**Faap100, FA core complex associated protein 100 in Rattus norvegicus**

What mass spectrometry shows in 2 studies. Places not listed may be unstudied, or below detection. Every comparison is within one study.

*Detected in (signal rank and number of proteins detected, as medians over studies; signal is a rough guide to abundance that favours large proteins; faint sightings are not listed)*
- INS-1E cells — rank 4600 of 10000 (1 study)
- heart primordium — rank 4600 of 7200 (1 study)
- primitive heart tube — rank 4800 of 7100 (1 study)

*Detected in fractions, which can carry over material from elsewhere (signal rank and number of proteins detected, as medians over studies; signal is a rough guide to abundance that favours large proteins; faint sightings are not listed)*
- INS-1E cells, nucleus — rank 2600 of 9300 (1 study)

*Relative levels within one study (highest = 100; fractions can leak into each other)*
- fractions of INS-1E cells: nucleus 100, cytoplasm 54, whole 38, membranes 16

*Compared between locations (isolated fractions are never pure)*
- membrane fraction vs total lysate [Rattus norvegicus INS-1E cells]: 2.8x lower (n=3)
- nucleus vs total lysate [Rattus norvegicus INS-1E cells]: 2.5x higher (n=3)